## Cyba, Cytochrome b-245 light chain in Mus musculus

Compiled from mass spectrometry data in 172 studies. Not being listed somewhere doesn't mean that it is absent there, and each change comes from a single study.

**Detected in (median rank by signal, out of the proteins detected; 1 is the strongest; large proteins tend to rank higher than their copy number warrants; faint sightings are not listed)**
- peritoneal macrophages	rank 110 of 6800 (1 study)
- liver-recruited macrophages	rank 110 of 4600 (1 study)
- spinal cord macrophages	rank 260 of 8400 (1 study)
- peritoneal exudate cells	rank 240 of 4700 (1 study)
- Hoxb8-derived neutrophils	rank 260 of 3900 (1 study)
- bone marrow monocytes	rank 310 of 4100 (1 study)
- monocytic MDSCs	rank 250 of 1900 (1 study)
- bone marrow-derived dendritic cells	rank 330 of 2900 (2 studies, 130 to 520)
- blood myeloid cells	rank 480 of 6000 (1 study)
- bone marrow neutrophils	rank 400 of 4000 (3 studies, 120 to 560)
- cultured microglia	rank 580 of 7000 (1 study)
- bone marrow	rank 570 of 4400 (4 studies, 150 to 910)
- alveolar macrophages	rank 560 of 4000 (1 study)
- IMG microglial cells	rank 780 of 7700 (2 studies, 510 to 1000)
- RAW264.7 cells	rank 630 of 5100 (4 studies, 220 to 1000)
- lung neutrophils	rank 570 of 4000 (2 studies, 280 to 860)
- bone marrow inflammatory monocytes	rank 780 of 6700 (1 study)
- J774A.1 cells	rank 770 of 5900 (1 study)
- calvaria	rank 700 of 4600 (1 study)
- lineage-negative bone marrow cells	rank 660 of 4000 (1 study)
- BV-2 cells	rank 850 of 6100 (4 studies, 610 to 1400)
- bone marrow myeloid cells	rank 200 of 300 (1 study)
- marginal zone B cells	rank 820 of 4900 (1 study)
- splenic marginal zone B cells	rank 830 of 4900 (1 study)
- pelvis	rank 970 of 6100 (1 study)
- synovial fluid	rank 550 of 2000 (1 study)
- preosteoclasts	rank 930 of 5600 (1 study)
- forearm bone	rank 1100 of 6400 (1 study)
- bone marrow-derived dendritic cells (Mus musculus with Murine coronavirus)	rank 700 of 2600 (1 study)
- saliva	rank 730 of 2700 (1 study)
- femur	rank 1200 of 6200 (1 study)
- bone marrow-derived macrophages	rank 1100 of 5100 (11 studies, middle half 720 to 1400)
- kidney abscess (Mus musculus with Staphylococcus aureus)	rank 690 of 2100 (1 study)
- gonadal white adipocytes	rank 1600 of 7600 (1 study)
- immortalized bone marrow-derived macrophages	rank 1300 of 4800 (4 studies, 570 to 2000)
- Hoxb8-derived macrophages	rank 1300 of 5100 (2 studies, 840 to 1800)
- spleen	rank 1600 of 7000 (10 studies, middle half 960 to 2200)
- spleen B cells	rank 1500 of 5900 (2 studies, 1400 to 1600)
- splenic red pulp macrophages	rank 1600 of 6400 (1 study)
- leukemia stem cells	rank 1700 of 6100 (2 studies, 300 to 3200)
- lung tumor	rank 1900 of 5500 (1 study)
- immortalized macrophages	rank 1900 of 4900 (1 study)
- abscess interface (Mus musculus with Staphylococcus aureus)	rank 1300 of 2200 (1 study)
- lung	rank 2200 of 6300 (11 studies, middle half 1900 to 2800)
- colon	rank 2500 of 8200 (4 studies, 1300 to 4200)
- hematopoietic progenitor cells	rank 2300 of 6600 (1 study)
- peritoneal mast cells	rank 1900 of 4700 (1 study)
- visceral adipose tissue	rank 2700 of 8700 (1 study)
- BMA3.1A7 cells	rank 2200 of 5500 (1 study)
- AML cells	rank 2300 of 5600 (1 study)
- pulmonary artery smooth muscle cells	rank 1500 of 2200 (1 study)
- γδT17 cells	rank 2500 of 6100 (1 study)
- osteoclasts	rank 1900 of 3400 (1 study)
- gonadal adipose tissue	rank 2600 of 6400 (1 study)
- microglia	rank 2400 of 5000 (5 studies, 870 to 5200)
- jejunum	rank 3000 of 7600 (2 studies, 1900 to 4100)
- macrophages	rank 2600 of 5500 (2 studies, 2000 to 3200)
- subcutaneous adipose tissue	rank 3300 of 8700 (1 study)
- subcutaneous white adipose tissue	rank 2800 of 6100 (3 studies, 2000 to 3500)
- kidney tubules	rank 2800 of 6100 (2 studies, 2800 to 2900)
- thoracic aorta	rank 3300 of 7900 (1 study)
- T cells	rank 3300 of 7400 (1 study)
- CD4+ T cells	rank 3400 of 7400 (3 studies, 3300 to 3700)
- B cells	rank 3300 of 6800 (2 studies, 1500 to 5200)
- activated B cells	rank 3700 of 7800 (2 studies, 1900 to 5500)
- glomerulus	rank 3600 of 7200 (2 studies, 2300 to 5000)
- liver	rank 3600 of 7000 (14 studies, middle half 3000 to 4400)
- mast cells	rank 3600 of 6600 (1 study)
- ileum	rank 3500 of 6100 (1 study)
- CD8+ T cells	rank 3800 of 7100 (7 studies, 1900 to 4700)
- ML-1 cells	rank 3800 of 7000 (1 study)
- kidney	rank 3800 of 6700 (11 studies, middle half 2700 to 4200)
- epididymal white adipose tissue	rank 3800 of 6700 (2 studies, 3800 to 3900)
- large intestine	rank 4000 of 7300 (1 study)
- intestinal organoids	rank 3200 of 4600 (1 study)
- brown adipose tissue	rank 4200 of 7900 (1 study)
- N9 microglia	rank 3800 of 6300 (1 study)
- cytotoxic T cells	rank 4000 of 6700 (4 studies, 1900 to 4600)
- thymus	rank 4400 of 7900 (2 studies, 4200 to 4600)
- colon epithelial cells	rank 3900 of 6200 (2 studies, 2800 to 5000)
- embryonic fibroblasts	rank 4500 of 7800 (2 studies, 4200 to 4700)
- MutuDC cells	rank 4100 of 6400 (1 study)
- adipose tissue	rank 4300 of 6500 (1 study)
- hippocampus	rank 4400 of 6800 (1 study)
- stomach	rank 4700 of 7100 (1 study)
- lymph node T cells	rank 4600 of 7000 (1 study)
- blood progenitor cells	rank 5100 of 8300 (1 study)
- fibroblasts	rank 5000 of 7900 (1 study)
- small intestine	rank 4700 of 6900 (1 study)

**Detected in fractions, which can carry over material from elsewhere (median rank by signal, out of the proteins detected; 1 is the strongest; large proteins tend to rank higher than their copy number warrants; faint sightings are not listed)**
- bone marrow-derived dendritic cells, phagosomes	rank 87 of 2300 (1 study)
- RAW264.7 cells, phagosomes	rank 110 of 2800 (1 study)
- bone marrow, membranes	rank 240 of 8500 (1 study)
- RAW264.7 cells, exosomes	rank 130 of 790 (1 study)
- bone marrow neutrophils, neutrophil extracellular traps	rank 320 of 4600 (1 study)
- bone marrow neutrophils, neutrophil extracellular traps (Mus musculus with SFTS virus)	rank 370 of 4200 (1 study)
- bone marrow-derived macrophages, phagosomes	rank 270 of 2100 (1 study)
- J774 macrophages, light membranes	rank 800 of 3100 (1 study)
- bone marrow, cytoplasm	rank 2100 of 7300 (1 study)

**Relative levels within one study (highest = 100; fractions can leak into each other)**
- cultured microglia 100, BV-2 cells 56, microglia 4
- kidney 100, liver 64, brain 23
- bone marrow 100, spleen 54, lung 21, subcutaneous white adipose tissue 7, down to stomach 2

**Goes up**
- splenic follicular B cells from mice, sorted and activated in culture with anti-IgM and IL-4 for 24 h | Myc knockout vs control | 1.6-fold (n=3)
- cytoplasmic fraction of bone marrow cells from INR leukemic mice co-cultured with bone marrow endothelial cells | Compound 27 Elovl1 inhibitor (5 days) vs vehicle | 2.8-fold (n=3)
- bone marrow-derived macrophages from mice | LPS (24 h) vs untreated, wild type | 1.7-fold (n=3)
- interscapular brown adipose tissue of mice | high-fat diet vs normal chow diet | 1.7-fold (n=4)
- primary CD4+ T cells from mice transduced with a Foxk1 vector vs primary CD4+ T cells from mice transduced with an empty vector | FOXK1 overexpression vs empty vector, both activated with CD3/CD28 for 48 h | 2-fold (n=4)
- CD8+ T cells from wild-type mice | CD3/CD28 stimulation for 48 h vs not stimulated, Foxk1 knockout | 3.2-fold (n=4)
- EpCAM+ colonic epithelial cells sorted from distal colon of C57BL/6 mice | wild-type C. rodentium-attached cells (6 dpi) vs uninfected | 1.8-fold (n=3)
- EpCAM+ colonic epithelial cells sorted from distal colon of C57BL/6 mice | CRM12 C. rodentium-attached cells (6 dpi) vs uninfected | 1.7-fold (n=3)
- distal colon of mice | treated vs untreated | 3.9-fold (n=8)
- mouse embryonic fibroblasts and early iPSC colonies during reprogramming with Yamanaka factors | CYLD-deficient vs wild-type, day 3 of reprogramming | 2.1-fold (n=3)
- mouse embryonic fibroblasts and early iPSC colonies during reprogramming with Yamanaka factors | CYLD-deficient vs wild-type, day 4 of reprogramming | 2.4-fold (n=3)
- medium conditioned for 24 h by gonadal white adipose tissue adipocytes from high-fat-diet-fed mice | medium from Atg7 knockout adipocytes vs medium from wild type adipocytes, both on high-fat diet | 1.7-fold (n=4)
- neutrophils differentiated from mouse Hoxb8 cells for 4 days vs mouse Hoxb8 cell-derived progenitors, before differentiation | day 4 neutrophils vs day 0 progenitors, control cells | quantified only in d4 control (n=3)
- kidney of adult mice | unilateral ureteral obstruction vs sham operation | 2.3-fold (n=5)
- kidney of mice with hepatocyte-specific Uox deletion and control mice | liver-specific Uox knockout vs control | 1.9-fold (n=6)
- liver of mice | CDAHFD vs regular chow | 1.5-fold (n=6)
- liver of male C57BL/6 mice | CCl4 vs olive oil control | 1.6-fold (n=3)
- livers of adult female mice after 24 h fasting | hepatocyte Tsc1 knockout with RagA GTP vs wild type | 1.4-fold (n=4)
- liver of mice | advanced NASH (fibrotic) vs normal | 1.9-fold (n=8)
- cytoplasmic fraction of livers from 3-month-old C57BL/6 mice | hepatocyte-specific Atg7 knockout vs control | 13-fold
- lungs of adult mice with doxycycline-inducible Nedd4-2 deletion in lung epithelial cells and littermate controls | Nedd4-2 conditional knockout vs control, both on vehicle food | 1.5-fold (n=8)
- lung of adult male C57BL/6 mice | LPS plus insulin vs saline control | quantified only in LPS + insulin (n=3)
- lung tissue of mice | bleomycin vs saline, in Vcan heterozygous mice | 3.9-fold (n=3)
- mouse macrophages in culture | Neisseria OMVs (50 µg/mL, 24 h) vs PBS | 2.1-fold (n=3)
- macrophages differentiated in culture from mouse Hoxb8 progenitors with M-CSF | LPS (100 ng/ml, 24 h) vs untrained | 3.2-fold (n=4)
- macrophages differentiated in culture from mouse Hoxb8 progenitors with M-CSF | poly(I:C) (10 µg/ml, 24 h) vs untrained | 3.4-fold (n=4)
- cultured primary mouse mast cells | IgE and IL-33 vs untreated | 6.6-fold (n=4)
- cultured primary mouse mast cells | IL-4 and IL-33 vs untreated | 7.4-fold (n=4)
- cultured primary mouse mast cells | IgE, IL-4 and IL-33 vs untreated | 8.1-fold (n=4)
- CD11b-positive microglia isolated from cerebrum of mice | APP NL-G-F knock-in vs wild type, 12 months old | 2.4-fold (n=3)
- purified monocytic myeloid-derived suppressor cells differentiated ex vivo from bone marrow of C57BL/6 mice vs ex vivo differentiated bone marrow-derived myeloid cells of C57BL/6 mice cultured in B16F0-MCSF conditioned medium | monocytic MDSC vs TAM | 4.5-fold (n=3)
- proximal colon of mice | treated vs untreated | 2.6-fold (n=8)
- right ventricle of mice | Pkp2 conditional knockout vs control | 2.2-fold (n=5)
- back skin of adult mice | imiquimod with vehicle gel vs vehicle gel only | 5.1-fold (n=6)
- spleen of C57BL/6J mice | 4 weeks vs 1 week of age | 2.1-fold (n=10)
- in vitro polarised CD4+ T cells from spleen and lymph nodes of mice | pathogenic Th2 (TSLP + anti-GITR) vs classical Th2 polarisation, in HDAC1 knockout cells | 1.5-fold (n=4)
- visceral white adipose tissue of adult male C57BL/6 mice | high-fat diet vs control diet | 1.8-fold (n=6)

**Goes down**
- primary B cells from mouse lymph nodes | activated vs naive | 1.5-fold (n=3)
- mouse Ba/F3 pro-B cells expressing JAK2 V617F | Ybx1 shRNA knockdown vs non-targeting shRNA | 1.6-fold (n=4)
- FACS-sorted blood progenitor cells from mice | GATA-2 -77 enhancer mutant vs wild type | 1.9-fold (n=3)
- flow-sorted bone marrow neutrophils of adult mice | Candida albicans infection (5 days) vs PBS injection | 1.9-fold (n=3)
- EpCAM+ colonic epithelial cells sorted from distal colon of C57BL/6 mice | C. rodentium-attached vs non-attached cells, wild-type infection at 6 dpi | 1.9-fold (n=3)
- EpCAM+ colonic epithelial cells sorted from distal colon of C57BL/6 mice | C. rodentium-attached vs non-attached cells, CRM12 infection at 6 dpi | 1.5-fold (n=3)
- in vitro activated cytotoxic T lymphocytes from mouse, maintained in IL-2 | Usp30 knockout vs wild type, IL-2 maintained | 1.6-fold (n=4)
- in vitro activated cytotoxic T lymphocytes from mouse, maintained in IL-2 | Usp30 knockout vs wild type, both restimulated with anti-CD3 for 4.5 h plus cycloheximide | 3.3-fold (n=4)
- in vitro activated cytotoxic T lymphocytes from mouse, maintained in IL-2 | cycloheximide vs none, during 4.5 h anti-CD3 restimulation, wild type | 3.9-fold (n=4)
- in vitro activated cytotoxic T lymphocytes from mouse, maintained in IL-2 | cycloheximide vs none, during 4.5 h anti-CD3 restimulation, Usp30 knockout | 8.6-fold (n=4)
- mouse embryonic fibroblasts and early iPSC colonies during reprogramming with Yamanaka factors | day 3 vs day 0 of reprogramming, CYLD-deficient | 1.8-fold (n=3)
- immortalized bone-marrow-derived macrophages from mice | Pam3CSK4 priming then transfected Kdo2-lipid A vs untreated | 1.9-fold (n=3)
- immortalized bone-marrow-derived macrophages from mice | Pam3CSK4 priming then transfected lipid IVa vs untreated | 1.8-fold (n=3)
- mini-gut organoids grown from mouse Lgr5+ intestinal stem cells in Matrigel | differentiated enterocyte-like state (Wnt inhibition with IWP-2) vs crypt-like state (Wnt stimulation with CHIR99021) | 6.9-fold (n=3)
- mini-gut organoids grown in Matrigel from mouse Lgr5+ intestinal stem cells | differentiated (Wnt inhibition, IWP-2) vs crypt-like (Wnt stimulation, CHIR99021) | 6.8-fold (n=3)
- liver of mice fed a choline-deficient, L-amino acid-defined, high-fat diet | CGI-58 ASO vs control ASO, both on CDAHFD | 1.6-fold (n=6)
- liver of male C57BL/6 mice | NPLC0393 vs no NPLC0393, both with CCl4 | 1.5-fold (n=3)
- liver of male C57BL/6J mice | cold (5 °C) vs thermoneutral (30 °C), 3 weeks | 1.6-fold (n=8)
- back skin of adult mice | cligosiban vs vehicle gel, both with imiquimod | 2.2-fold (n=6)
- back skin of adult mice | anti-IL-17RA antibody vs vehicle gel, both with imiquimod | 1.7-fold (n=6)
- subcutaneous white adipose tissue of male C57BL/6J mice | cold (5 °C) vs thermoneutral (30 °C), 3 weeks | 2-fold (n=5)

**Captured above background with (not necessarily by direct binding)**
- acyl-biotin exchange pull-downs from immortalized mouse bone marrow-derived macrophages | hydroxylamine-treated vs no-hydroxylamine control, untreated cells | quantified only in untreated HA+ (n=3)
- acyl-biotin exchange pull-downs from immortalized mouse bone marrow-derived macrophages | hydroxylamine-treated vs no-hydroxylamine control, LPS-stimulated cells | quantified only in LPS HA+ (n=3)

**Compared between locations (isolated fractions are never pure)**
- Mus musculus bone marrow monocytes | CD11b-high vs CD11b-low precursors, both from control mice | 2-fold higher (n=4)
- Mus musculus | kidney vs brain | 4.3-fold higher (n=2)
- Mus musculus | liver vs brain | 2.8-fold higher (n=2)
- Mus musculus | lung vs kidney | quantified only in lung (n=3)
- Mus musculus | sorted mast cells vs total peritoneal exudate cells | 10-fold lower (n=6)
- Mus musculus | pDC vs cDC1 | 2.4-fold higher (n=4)